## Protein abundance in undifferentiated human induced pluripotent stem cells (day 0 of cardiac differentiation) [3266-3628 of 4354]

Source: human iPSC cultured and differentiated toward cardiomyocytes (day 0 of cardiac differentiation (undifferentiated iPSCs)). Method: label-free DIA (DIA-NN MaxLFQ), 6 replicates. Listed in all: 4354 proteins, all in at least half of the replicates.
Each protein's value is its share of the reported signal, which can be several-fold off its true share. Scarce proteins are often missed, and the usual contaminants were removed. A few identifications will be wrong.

3266. MASTL, Serine/threonine-protein kinase greatwall [17 ppm]
3267. GPT2, Alanine aminotransferase 2 [17 ppm]
3268. RRAGB/RRAGA, Ras-related GTP-binding protein B [17 ppm]
3269. PANK2, Pantothenate kinase 2, mitochondrial [17 ppm, detected in 3 of 6]
3270. CDC42EP4, Cdc42 effector protein 4 [17 ppm]
3271. TBC1D17, TBC1 domain family member 17 [17 ppm]
3272. FLVCR1, Choline/ethanolamine transporter FLVCR1 [17 ppm]
3273. MYO1E, Unconventional myosin-Ie [17 ppm]
3274. PMF1, Polyamine-modulated factor 1 [17 ppm]
3275. PEX1, Peroxisomal ATPase PEX1 [17 ppm, detected in 5 of 6]
3276. PINX1, PIN2/TERF1-interacting telomerase inhibitor 1 [17 ppm, detected in 5 of 6]
3277. GM2A, Ganglioside GM2 activator [17 ppm, detected in 5 of 6]
3278. PPP2R5A, Serine/threonine-protein phosphatase 2A 56 kDa regulatory subunit alpha isoform [17 ppm]
3279. MYO18A, Unconventional myosin-XVIIIa [17 ppm]
3280. MRPS18C, Small ribosomal subunit protein bS18m [17 ppm]
3281. MAD2L2, Mitotic spindle assembly checkpoint protein MAD2B [17 ppm, detected in 3 of 6]
3282. BAIAP2L1, BAR/IMD domain-containing adapter protein 2-like 1 [17 ppm]
3283. USP24, Ubiquitin carboxyl-terminal hydrolase 24 [17 ppm]
3284. CDK5RAP3, CDK5 regulatory subunit-associated protein 3 [17 ppm]
3285. EMC8, ER membrane protein complex subunit 8 [17 ppm]
3286. KLHL7, Kelch-like protein 7 [17 ppm]
3287. SV2A, Synaptic vesicle glycoprotein 2A [17 ppm, detected in 4 of 6]
3288. FXN, Frataxin, mitochondrial [17 ppm]
3289. KLHDC4, Kelch domain-containing protein 4 [17 ppm, detected in 4 of 6]
3290. ECD, Protein ecdysoneless homolog [17 ppm, detected in 5 of 6]
3291. SLC25A10, Mitochondrial dicarboxylate carrier [17 ppm]
3292. JADE3, Protein Jade-3 [17 ppm, detected in 4 of 6]
3293. TTC5, Tetratricopeptide repeat protein 5 [17 ppm]
3294. TOM1, Target of Myb1 membrane trafficking protein [17 ppm]
3295. SH3BP1, SH3 domain-binding protein 1 [17 ppm]
3296. RTL8A, Retrotransposon Gag-like protein 8A [17 ppm]
3297. XIAP, E3 ubiquitin-protein ligase XIAP [17 ppm]
3298. DCAF8, DDB1- and CUL4-associated factor 8 [17 ppm]
3299. YTHDC2, 3'-5' RNA helicase YTHDC2 [17 ppm]
3300. CRBN, Protein cereblon [17 ppm]
3301. TIMMDC1, Complex I assembly factor TIMMDC1, mitochondrial [17 ppm]
3302. HIF1AN, Hypoxia-inducible factor 1-alpha inhibitor [17 ppm]
3303. TDP2, Tyrosyl-DNA phosphodiesterase 2 [17 ppm, detected in 4 of 6]
3304. PATZ1, POZ-, AT hook-, and zinc finger-containing protein 1 [17 ppm]
3305. PRKACB, cAMP-dependent protein kinase catalytic subunit beta [17 ppm]
3306. COX7A2L, Cytochrome c oxidase subunit 7A2-like, mitochondrial [17 ppm]
3307. PC, Pyruvate carboxylase, mitochondrial [17 ppm]
3308. QSER1, Glutamine and serine-rich protein 1 [17 ppm]
3309. MED4, Mediator of RNA polymerase II transcription subunit 4 [17 ppm]
3310. ACTR10, Actin-related protein 10 [17 ppm, detected in 4 of 6]
3311. KRT7, Keratin, type II cytoskeletal 7 [17 ppm, detected in 5 of 6]
3312. MRPS21, Small ribosomal subunit protein bS21m [17 ppm]
3313. PEX5, Peroxisomal targeting signal 1 receptor [17 ppm]
3314. PEX14, Peroxisomal membrane protein PEX14 [17 ppm]
3315. VPS51, Vacuolar protein sorting-associated protein 51 homolog [17 ppm]
3316. HIP1, Huntingtin-interacting protein 1 [16 ppm]
3317. LEO1, RNA polymerase-associated protein LEO1 [16 ppm]
3318. YTHDF1, YTH domain-containing family protein 1 [16 ppm]
3319. PACSIN3, Protein kinase C and casein kinase substrate in neurons protein 3 [16 ppm]
3320. LRRN1, Leucine-rich repeat neuronal protein 1 [16 ppm]
3321. PCOLCE, Procollagen C-endopeptidase enhancer 1 [16 ppm]
3322. PKN2, Serine/threonine-protein kinase N2 [16 ppm]
3323. POLR3E, DNA-directed RNA polymerase III subunit RPC5 [16 ppm]
3324. MIOS, GATOR2 complex protein MIOS [16 ppm]
3325. TRABD, TraB domain-containing protein [16 ppm, detected in 5 of 6]
3326. PBXIP1, Pre-B-cell leukemia transcription factor-interacting protein 1 [16 ppm]
3327. SUCLG2, Succinate--CoA ligase [GDP-forming] subunit beta, mitochondrial [16 ppm]
3328. FAM169A, Soluble lamin-associated protein of 75 kDa [16 ppm, detected in 5 of 6]
3329. NFYA, Nuclear transcription factor Y subunit alpha [16 ppm]
3330. NCAPG2, Condensin-2 complex subunit G2 [16 ppm]
3331. FNTB, Protein farnesyltransferase subunit beta [16 ppm, detected in 5 of 6]
3332. RAB23, Ras-related protein Rab-23 [16 ppm, detected in 4 of 6]
3333. L2HGDH, L-2-hydroxyglutarate dehydrogenase, mitochondrial [16 ppm]
3334. GPR143, G-protein coupled receptor 143 [16 ppm]
3335. EXTL2, Exostosin-like 2 [16 ppm]
3336. CLPB, Mitochondrial disaggregase [16 ppm, detected in 5 of 6]
3337. CARS2, Probable cysteine--tRNA ligase, mitochondrial [16 ppm, detected in 5 of 6]
3338. MFF, Mitochondrial fission factor [16 ppm]
3339. NFS1, Cysteine desulfurase [16 ppm, detected in 4 of 6]
3340. VPS53, Vacuolar protein sorting-associated protein 53 homolog [16 ppm]
3341. RUFY1, RUN and FYVE domain-containing protein 1 [16 ppm, detected in 5 of 6]
3342. NUDT15, Nucleotide triphosphate diphosphatase NUDT15 [16 ppm, detected in 4 of 6]
3343. NDUFB1, NADH dehydrogenase [ubiquinone] 1 beta subcomplex subunit 1 [16 ppm, detected in 4 of 6]
3344. ARHGEF10, Rho guanine nucleotide exchange factor 10 [16 ppm]
3345. BICD2, Protein bicaudal D homolog 2 [16 ppm]
3346. ZBTB8OS, Protein archease [16 ppm]
3347. FBXL18, F-box/LRR-repeat protein 18 [16 ppm]
3348. MTMR14, Phosphatidylinositol-3,5-bisphosphate 3-phosphatase MTMR14 [16 ppm]
3349. MRPS30, Large ribosomal subunit protein mL65 [16 ppm]
3350. MAVS, Mitochondrial antiviral-signaling protein [16 ppm, detected in 5 of 6]
3351. C1orf122, Uncharacterized protein C1orf122 [16 ppm]
3352. UBAC2, Ubiquitin-associated domain-containing protein 2 [16 ppm]
3353. SHC1, SHC-transforming protein 1 [16 ppm]
3354. BUB1, Mitotic checkpoint serine/threonine-protein kinase BUB1 [16 ppm]
3355. GPN3, GPN-loop GTPase 3 [16 ppm]
3356. SDF4, 45 kDa calcium-binding protein [16 ppm]
3357. PRRC2B, Protein PRRC2B [16 ppm]
3358. LZTFL1, Leucine zipper transcription factor-like protein 1 [16 ppm, detected in 5 of 6]
3359. ABCC1, Multidrug resistance-associated protein 1 [16 ppm]
3360. EXOSC5, Exosome complex component RRP46 [16 ppm, detected in 4 of 6]
3361. AGTPBP1, Cytosolic carboxypeptidase 1 [16 ppm]
3362. ACADSB, Short/branched chain specific acyl-CoA dehydrogenase, mitochondrial [16 ppm, detected in 5 of 6]
3363. NFXL1, NF-X1-type zinc finger protein NFXL1 [16 ppm]
3364. PDIA5, Protein disulfide-isomerase A5 [16 ppm]
3365. DCAF1, DDB1- and CUL4-associated factor 1 [16 ppm]
3366. SPOUT1, 28S rRNA (uridine-N(3))-methyltransferase [16 ppm, detected in 5 of 6]
3367. STOM, Stomatin [16 ppm]
3368. WDR11, WD repeat-containing protein 11 [15 ppm]
3369. ARIH1, E3 ubiquitin-protein ligase ARIH1 [15 ppm, detected in 5 of 6]
3370. VTI1B, Vesicle transport through interaction with t-SNAREs homolog 1B [15 ppm]
3371. RPUSD2, Pseudouridylate synthase RPUSD2 [15 ppm, detected in 5 of 6]
3372. BAG4, BAG family molecular chaperone regulator 4 [15 ppm]
3373. FAM118B, Protein FAM118B [15 ppm]
3374. AP3S1, AP-3 complex subunit sigma-1 [15 ppm, detected in 5 of 6]
3375. DDX51, ATP-dependent RNA helicase DDX51 [15 ppm]
3376. ASF1B, Histone chaperone ASF1B [15 ppm]
3377. TMEM106B, Transmembrane protein 106B [15 ppm, detected in 5 of 6]
3378. USP15, Ubiquitin carboxyl-terminal hydrolase 15 [15 ppm]
3379. KRI1, Protein KRI1 homolog [15 ppm]
3380. SLC39A10, Zinc transporter ZIP10 [15 ppm, detected in 4 of 6]
3381. SNX4, Sorting nexin-4 [15 ppm]
3382. SKA3, Spindle and kinetochore-associated protein 3 [15 ppm]
3383. CCDC59, Thyroid transcription factor 1-associated protein 26 [15 ppm, detected in 4 of 6]
3384. MED15, Mediator of RNA polymerase II transcription subunit 15 [15 ppm]
3385. TTF2, Transcription termination factor 2 [15 ppm]
3386. KATNA1, Katanin p60 ATPase-containing subunit A1 [15 ppm]
3387. INTS7, Integrator complex subunit 7 [15 ppm, detected in 3 of 6]
3388. DMAP1, DNA methyltransferase 1-associated protein 1 [15 ppm, detected in 5 of 6]
3389. SERPINF1, Pigment epithelium-derived factor [15 ppm]
3390. RNF214, RING finger protein 214 [15 ppm, detected in 5 of 6]
3391. CTU2, Cytoplasmic tRNA 2-thiolation protein 2 [15 ppm, detected in 5 of 6]
3392. ARMC9, LisH domain-containing protein ARMC9 [15 ppm]
3393. RIPK1, Receptor-interacting serine/threonine-protein kinase 1 [15 ppm]
3394. SMARCC2, SWI/SNF complex subunit SMARCC2 [15 ppm]
3395. ENPP1, Ectonucleotide pyrophosphatase/phosphodiesterase family member 1 [15 ppm]
3396. PTPN12, Tyrosine-protein phosphatase non-receptor type 12 [15 ppm]
3397. ZC3HC1, Zinc finger C3HC-type protein 1 [15 ppm]
3398. COQ8A, Atypical kinase COQ8A, mitochondrial [15 ppm]
3399. DNAJC19, Mitochondrial import inner membrane translocase subunit TIM14 [15 ppm, detected in 3 of 6]
3400. PCYT2, Ethanolamine-phosphate cytidylyltransferase [15 ppm, detected in 5 of 6]
3401. VPS28, Vacuolar protein sorting-associated protein 28 homolog [15 ppm]
3402. CDYL, Chromodomain Y-like protein [15 ppm]
3403. PANK4, 4'-phosphopantetheine phosphatase [15 ppm]
3404. DNAJC17, DnaJ homolog subfamily C member 17 [15 ppm, detected in 5 of 6]
3405. Q6ZSR9, Uncharacterized protein FLJ45252 [15 ppm]
3406. SEC16A, Protein transport protein Sec16A [15 ppm, detected in 5 of 6]
3407. CDCA2, Cell division cycle-associated protein 2 [15 ppm]
3408. PGGT1B, Geranylgeranyl transferase type-1 subunit beta [15 ppm, detected in 5 of 6]
3409. POLR3C, DNA-directed RNA polymerase III subunit RPC3 [15 ppm]
3410. ADPGK, ADP-dependent glucokinase [15 ppm]
3411. NTHL1, Endonuclease III-like protein 1 [15 ppm]
3412. STK4, Serine/threonine-protein kinase 4 [15 ppm]
3413. FLCN, Folliculin [15 ppm]
3414. TBL2, Transducin beta-like protein 2 [15 ppm, detected in 5 of 6]
3415. PRKCD, Protein kinase C delta type [15 ppm]
3416. PRKAG1, 5'-AMP-activated protein kinase subunit gamma-1 [15 ppm]
3417. EP300, Histone acetyltransferase p300 [15 ppm]
3418. BLM, RecQ-like DNA helicase BLM [15 ppm, detected in 5 of 6]
3419. NBN, Nibrin [15 ppm]
3420. GOLM2, Protein GOLM2 [15 ppm, detected in 5 of 6]
3421. INTS5, Integrator complex subunit 5 [15 ppm]
3422. MVK, Mevalonate kinase [15 ppm, detected in 4 of 6]
3423. NSMCE4A, Non-structural maintenance of chromosomes element 4 homolog A [15 ppm]
3424. WBP4, WW domain-binding protein 4 [14 ppm]
3425. COL1A2, Collagen alpha-2(I) chain [14 ppm]
3426. BRD2, Bromodomain-containing protein 2 [14 ppm, detected in 5 of 6]
3427. EXOC1, Exocyst complex component 1 [14 ppm]
3428. GATAD2B, Transcriptional repressor p66-beta [14 ppm, detected in 5 of 6]
3429. SAP130, Histone deacetylase complex subunit SAP130 [14 ppm, detected in 5 of 6]
3430. RBMX2, RNA-binding motif protein, X-linked 2 [14 ppm, detected in 5 of 6]
3431. RNF220, E3 ubiquitin-protein ligase RNF220 [14 ppm, detected in 5 of 6]
3432. MARK2, Serine/threonine-protein kinase MARK2 [14 ppm, detected in 5 of 6]
3433. MEST, Mesoderm-specific transcript homolog protein [14 ppm]
3434. AHNAK, Neuroblast differentiation-associated protein AHNAK [14 ppm, detected in 5 of 6]
3435. DHX40, Probable ATP-dependent RNA helicase DHX40 [14 ppm]
3436. OSBPL10, Oxysterol-binding protein-related protein 10 [14 ppm]
3437. RNF213, E3 ubiquitin-protein ligase RNF213 [14 ppm]
3438. HDAC7, Histone deacetylase 7 [14 ppm, detected in 5 of 6]
3439. NOA1, Nitric oxide-associated protein 1 [14 ppm]
3440. MAP7D1, MAP7 domain-containing protein 1 [14 ppm]
3441. ABI1, Abl interactor 1 [14 ppm, detected in 4 of 6]
3442. COG4, Conserved oligomeric Golgi complex subunit 4 [14 ppm, detected in 5 of 6]
3443. JMJD6, Bifunctional arginine demethylase and lysyl-hydroxylase JMJD6 [14 ppm]
3444. TMA16, Translation machinery-associated protein 16 [14 ppm, detected in 4 of 6]
3445. EED, Polycomb protein EED [14 ppm, detected in 5 of 6]
3446. C5orf22, UPF0489 protein C5orf22 [14 ppm]
3447. WAPL, Wings apart-like protein homolog [14 ppm]
3448. ERCC2, General transcription and DNA repair factor IIH helicase subunit XPD [14 ppm]
3449. MRI1, Methylthioribose-1-phosphate isomerase [14 ppm]
3450. CYFIP2, Cytoplasmic FMR1-interacting protein 2 [14 ppm, detected in 5 of 6]
3451. USP32, Ubiquitin carboxyl-terminal hydrolase 32 [14 ppm, detected in 5 of 6]
3452. PDP1, [Pyruvate dehydrogenase [acetyl-transferring]]-phosphatase 1, mitochondrial [14 ppm, detected in 5 of 6]
3453. EARS2, Nondiscriminating glutamyl-tRNA synthetase EARS2, mitochondrial [14 ppm]
3454. EXOC6B, Exocyst complex component 6B [14 ppm]
3455. EXOC3, Exocyst complex component 3 [14 ppm, detected in 5 of 6]
3456. SLC35B2, Adenosine 3'-phospho 5'-phosphosulfate transporter 1 [14 ppm, detected in 4 of 6]
3457. SKA2, Spindle and kinetochore-associated protein 2 [14 ppm]
3458. LEMD3, Inner nuclear membrane protein Man1 [14 ppm]
3459. ROCK2, Rho-associated protein kinase 2 [14 ppm]
3460. YBX2, Y-box-binding protein 2 [14 ppm, detected in 4 of 6]
3461. PPFIBP1, Liprin-beta-1 [14 ppm]
3462. CAP2, Adenylyl cyclase-associated protein 2 [14 ppm]
3463. GPATCH4, G patch domain-containing protein 4 [14 ppm]
3464. SKA1, SKA complex subunit 1 [14 ppm]
3465. RHPN2, Rhophilin-2 [14 ppm]
3466. ANXA1, Annexin A1 [14 ppm]
3467. UBL4A, Ubiquitin-like protein 4A [14 ppm, detected in 4 of 6]
3468. VPS16, Vacuolar protein sorting-associated protein 16 homolog [14 ppm]
3469. ITM2B, Integral membrane protein 2B [14 ppm, detected in 4 of 6]
3470. SUZ12, Polycomb protein SUZ12 [14 ppm]
3471. HLA-B/HLA-C, HLA class I histocompatibility antigen, B alpha chain [14 ppm]
3472. DDX55, ATP-dependent RNA helicase DDX55 [14 ppm, detected in 5 of 6]
3473. MB21D2, Nucleotidyltransferase MB21D2 [14 ppm]
3474. SYNE2, Nesprin-2 [14 ppm]
3475. LARP7, La-related protein 7 [14 ppm, detected in 4 of 6]
3476. PTPRF, Receptor-type tyrosine-protein phosphatase F [14 ppm]
3477. RBM19, Probable RNA-binding protein 19 [14 ppm]
3478. TAF9, Transcription initiation factor TFIID subunit 9 [14 ppm]
3479. HOMER1, Homer protein homolog 1 [14 ppm]
3480. CHMP7, Charged multivesicular body protein 7 [14 ppm]
3481. VPS36, Vacuolar protein-sorting-associated protein 36 [13 ppm]
3482. CCN2, CCN family member 2 [13 ppm, detected in 5 of 6]
3483. TTC38, Tetratricopeptide repeat protein 38 [13 ppm]
3484. ZNF93, Zinc finger protein 93 [13 ppm, detected in 5 of 6]
3485. FAM133B/FAM133A, Protein FAM133B [13 ppm, detected in 4 of 6]
3486. TRMT6, tRNA (adenine(58)-N(1))-methyltransferase non-catalytic subunit TRM6 [13 ppm]
3487. OGFOD1, Prolyl 3-hydroxylase OGFOD1 [13 ppm]
3488. MARK3, MAP/microtubule affinity-regulating kinase 3 [13 ppm, detected in 4 of 6]
3489. KIF15, Kinesin-like protein KIF15 [13 ppm]
3490. OTUD4, OTU domain-containing protein 4 [13 ppm, detected in 5 of 6]
3491. CAPN2, Calpain-2 catalytic subunit [13 ppm, detected in 5 of 6]
3492. STK3, Serine/threonine-protein kinase 3 [13 ppm]
3493. THOC7, THO complex subunit 7 [13 ppm, detected in 3 of 6]
3494. TMEM209, Transmembrane protein 209 [13 ppm, detected in 5 of 6]
3495. TP53I11, Tumor protein p53-inducible protein 11 [13 ppm, detected in 4 of 6]
3496. NME7, Nucleoside diphosphate kinase homolog 7 [13 ppm]
3497. SUDS3, Sin3 histone deacetylase corepressor complex component SDS3 [13 ppm, detected in 4 of 6]
3498. ARMC8, Armadillo repeat-containing protein 8 [13 ppm]
3499. HAUS4, HAUS augmin-like complex subunit 4 [13 ppm, detected in 5 of 6]
3500. SDC4, Syndecan-4 [13 ppm]
3501. OXA1L, Mitochondrial inner membrane protein OXA1L [13 ppm, detected in 4 of 6]
3502. FUNDC2, FUN14 domain-containing protein 2 [13 ppm, detected in 3 of 6]
3503. CYB5R2, NADH-cytochrome b5 reductase 2 [13 ppm]
3504. KDM2A, Lysine-specific demethylase 2A [13 ppm]
3505. AAR2, Protein AAR2 homolog [13 ppm]
3506. P3H3, Prolyl 3-hydroxylase 3 [13 ppm]
3507. PCID2, PCI domain-containing protein 2 [13 ppm]
3508. URI1, Unconventional prefoldin RPB5 interactor 1 [13 ppm]
3509. PAXBP1, PAX3- and PAX7-binding protein 1 [13 ppm]
3510. RBM5, RNA-binding protein 5 [13 ppm]
3511. HAX1, HCLS1-associated protein X-1 [13 ppm, detected in 5 of 6]
3512. ALG6, Dolichyl pyrophosphate Man9GlcNAc2 alpha-1,3-glucosyltransferase [13 ppm, detected in 5 of 6]
3513. AARS2, Alanine--tRNA ligase, mitochondrial [13 ppm]
3514. ACOX1, Peroxisomal acyl-coenzyme A oxidase 1 [13 ppm]
3515. FOXRED1, FAD-dependent oxidoreductase domain-containing protein 1 [13 ppm]
3516. KLC2, Kinesin light chain 2 [13 ppm, detected in 5 of 6]
3517. PASK, PAS domain-containing serine/threonine-protein kinase [13 ppm]
3518. METTL5, rRNA N(6)-adenosine-methyltransferase METTL5 [13 ppm, detected in 4 of 6]
3519. MED22, Mediator of RNA polymerase II transcription subunit 22 [13 ppm, detected in 4 of 6]
3520. CPPED1, Serine/threonine-protein phosphatase CPPED1 [13 ppm]
3521. LARP4B, La-related protein 4B [13 ppm, detected in 5 of 6]
3522. CIAO1, Probable cytosolic iron-sulfur protein assembly protein CIAO1 [13 ppm, detected in 4 of 6]
3523. EYA3, Protein phosphatase EYA3 [13 ppm, detected in 4 of 6]
3524. ANKFY1, Rabankyrin-5 [13 ppm]
3525. CTSV, Cathepsin L2 [13 ppm]
3526. FLYWCH2, FLYWCH family member 2 [13 ppm, detected in 4 of 6]
3527. CDK6, Cyclin-dependent kinase 6 [13 ppm, detected in 5 of 6]
3528. RRP36, Ribosomal RNA processing protein 36 homolog [13 ppm]
3529. BPNT2, Golgi-resident adenosine 3',5'-bisphosphate 3'-phosphatase [13 ppm]
3530. CYP20A1, Cytochrome P450 20A1 [13 ppm, detected in 3 of 6]
3531. MRPS11, Small ribosomal subunit protein uS11m [13 ppm, detected in 3 of 6]
3532. CCDC137, Coiled-coil domain-containing protein 137 [13 ppm, detected in 5 of 6]
3533. NGLY1, Peptide-N(4)-(N-acetyl-beta-glucosaminyl)asparagine amidase [13 ppm]
3534. MON2, Protein MON2 homolog [13 ppm]
3535. PKP2, Plakophilin-2 [13 ppm, detected in 5 of 6]
3536. TIMM21, Mitochondrial import inner membrane translocase subunit Tim21 [13 ppm, detected in 5 of 6]
3537. RAB12, Ras-related protein Rab-12 [13 ppm]
3538. EPB41L5, Band 4.1-like protein 5 [13 ppm]
3539. USP19, Ubiquitin carboxyl-terminal hydrolase 19 [13 ppm]
3540. DPCD, Protein DPCD [13 ppm, detected in 4 of 6]
3541. RNF25, E3 ubiquitin-protein ligase RNF25 [13 ppm, detected in 5 of 6]
3542. UBE2T, Ubiquitin-conjugating enzyme E2 T [13 ppm, detected in 5 of 6]
3543. WDR6, tRNA (34-2'-O)-methyltransferase regulator WDR6 [13 ppm]
3544. BAZ2A, Bromodomain adjacent to zinc finger domain protein 2A [12 ppm]
3545. PTCD1, Pentatricopeptide repeat-containing protein 1, mitochondrial [12 ppm]
3546. MAP4K3, Mitogen-activated protein kinase kinase kinase kinase 3 [12 ppm]
3547. SCAMP1, Secretory carrier-associated membrane protein 1 [12 ppm]
3548. APOL2, Apolipoprotein L2 [12 ppm, detected in 4 of 6]
3549. PPM1F, Protein phosphatase 1F [12 ppm]
3550. JADE1, Protein Jade-1 [12 ppm, detected in 4 of 6]
3551. TMEM245, Transmembrane protein 245 [12 ppm]
3552. AAMDC, Mth938 domain-containing protein [12 ppm]
3553. MPRIP, Myosin phosphatase Rho-interacting protein [12 ppm]
3554. WASF2, Actin-binding protein WASF2 [12 ppm, detected in 4 of 6]
3555. FAM120A, Constitutive coactivator of PPAR-gamma-like protein 1 [12 ppm, detected in 5 of 6]
3556. NFATC2IP, NFATC2-interacting protein [12 ppm]
3557. POLR1F, DNA-directed RNA polymerase I subunit RPA43 [12 ppm, detected in 5 of 6]
3558. BCL10, B-cell lymphoma/leukemia 10 [12 ppm, detected in 4 of 6]
3559. BCAR1, Breast cancer anti-estrogen resistance protein 1 [12 ppm, detected in 4 of 6]
3560. GLIPR2, Golgi-associated plant pathogenesis-related protein 1 [12 ppm, detected in 4 of 6]
3561. MAPKAPK3, MAP kinase-activated protein kinase 3 [12 ppm]
3562. FBLIM1, Filamin-binding LIM protein 1 [12 ppm, detected in 5 of 6]
3563. TOR1A, Torsin-1A [12 ppm]
3564. SUGP1, SURP and G-patch domain-containing protein 1 [12 ppm]
3565. CELF1, CUGBP Elav-like family member 1 [12 ppm, detected in 5 of 6]
3566. PNISR, Arginine/serine-rich protein PNISR [12 ppm, detected in 4 of 6]
3567. FAM114A2, Protein FAM114A2 [12 ppm]
3568. TMEM87A, Transmembrane protein 87A [12 ppm, detected in 5 of 6]
3569. TSR2, Pre-rRNA-processing protein TSR2 homolog [12 ppm, detected in 5 of 6]
3570. CCNB2, G2/mitotic-specific cyclin-B2 [12 ppm, detected in 5 of 6]
3571. TRRAP, Transformation/transcription domain-associated protein [12 ppm]
3572. LIMD1, LIM domain-containing protein 1 [12 ppm]
3573. FIBP, Acidic fibroblast growth factor intracellular-binding protein [12 ppm]
3574. ATG13, Autophagy-related protein 13 [12 ppm, detected in 4 of 6]
3575. MEAF6, Chromatin modification-related protein MEAF6 [12 ppm, detected in 5 of 6]
3576. VANGL2, Vang-like protein 2 [12 ppm, detected in 4 of 6]
3577. PLAAT3, Phospholipase A and acyltransferase 3 [12 ppm, detected in 5 of 6]
3578. ARHGEF40, Rho guanine nucleotide exchange factor 40 [12 ppm]
3579. ARID1B, AT-rich interactive domain-containing protein 1B [12 ppm]
3580. MRPS15, Small ribosomal subunit protein uS15m [12 ppm, detected in 4 of 6]
3581. UTP25, U3 small nucleolar RNA-associated protein 25 homolog [12 ppm]
3582. MID1, E3 ubiquitin-protein ligase Midline-1 [12 ppm, detected in 5 of 6]
3583. SEL1L, Protein sel-1 homolog 1 [12 ppm, detected in 5 of 6]
3584. MED25, Mediator of RNA polymerase II transcription subunit 25 [12 ppm, detected in 4 of 6]
3585. CDK12, Cyclin-dependent kinase 12 [12 ppm, detected in 5 of 6]
3586. ZNF687, Zinc finger protein 687 [12 ppm]
3587. RBBP6, E3 ubiquitin-protein ligase RBBP6 [12 ppm, detected in 4 of 6]
3588. DHRS7B, Dehydrogenase/reductase SDR family member 7B [12 ppm]
3589. SEPTIN8, Septin-8 [12 ppm]
3590. ERI1, 3'-5' exoribonuclease 1 [12 ppm]
3591. NDRG2, Protein NDRG2 [12 ppm, detected in 4 of 6]
3592. TNIK, TRAF2 and NCK-interacting protein kinase [12 ppm, detected in 5 of 6]
3593. UGT3A2, UDP-glucuronosyltransferase 3A2 [12 ppm, detected in 4 of 6]
3594. HSDL2, Hydroxysteroid dehydrogenase-like protein 2 [12 ppm]
3595. TIGAR, Fructose-2,6-bisphosphatase TIGAR [12 ppm]
3596. POM121C, Nuclear envelope pore membrane protein POM 121C [12 ppm, detected in 4 of 6]
3597. RPS6KA3, Ribosomal protein S6 kinase alpha-3 [12 ppm, detected in 5 of 6]
3598. FXR2, RNA-binding protein FXR2 [12 ppm]
3599. RTF2, Replication termination factor 2 [12 ppm, detected in 5 of 6]
3600. AGPAT5, 1-acyl-sn-glycerol-3-phosphate acyltransferase epsilon [12 ppm]
3601. PDE12, 2',5'-phosphodiesterase 12 [11 ppm, detected in 5 of 6]
3602. C8orf33, UPF0488 protein C8orf33 [11 ppm, detected in 4 of 6]
3603. CDC20, Cell division cycle protein 20 homolog [11 ppm, detected in 4 of 6]
3604. BCR, Breakpoint cluster region protein [11 ppm, detected in 5 of 6]
3605. VPS33B, Vacuolar protein sorting-associated protein 33B [11 ppm]
3606. ZMYM3, Zinc finger MYM-type protein 3 [11 ppm]
3607. LDB1, LIM domain-binding protein 1 [11 ppm, detected in 4 of 6]
3608. SYT1, Synaptotagmin-1 [11 ppm]
3609. DPH2, 2-(3-amino-3-carboxypropyl)histidine synthase subunit 2 [11 ppm]
3610. VIRMA, Protein virilizer homolog [11 ppm]
3611. TSEN34, tRNA-splicing endonuclease subunit Sen34 [11 ppm]
3612. POP4, Ribonuclease P protein subunit p29 [11 ppm, detected in 4 of 6]
3613. ATL3, Atlastin-3 [11 ppm]
3614. PEG10, Retrotransposon-derived protein PEG10 [11 ppm, detected in 4 of 6]
3615. AVEN, Cell death regulator Aven [11 ppm, detected in 4 of 6]
3616. RARS2, Probable arginine--tRNA ligase, mitochondrial [11 ppm]
3617. ARMCX3, Armadillo repeat-containing X-linked protein 3 [11 ppm, detected in 4 of 6]
3618. ZNF24, Zinc finger protein 24 [11 ppm, detected in 5 of 6]
3619. MTMR2, Phosphatidylinositol-3,5-bisphosphate 3-phosphatase MTMR2 [11 ppm]
3620. LACTB, Serine beta-lactamase-like protein LACTB, mitochondrial [11 ppm]
3621. ATP2C1, Calcium-transporting ATPase type 2C member 1 [11 ppm, detected in 5 of 6]
3622. ERCC3, General transcription and DNA repair factor IIH helicase/translocase subunit XPB [11 ppm]
3623. RAP2C, Ras-related protein Rap-2c [11 ppm]
3624. WDR4, tRNA (guanine-N(7)-)-methyltransferase non-catalytic subunit WDR4 [11 ppm, detected in 4 of 6]
3625. MAGI1, Membrane-associated guanylate kinase, WW and PDZ domain-containing protein 1 [11 ppm]
3626. ELMO2, Engulfment and cell motility protein 2 [11 ppm]
3627. GMPR2, GMP reductase 2 [11 ppm, detected in 5 of 6]
3628. CENPF, Centromere protein F [11 ppm]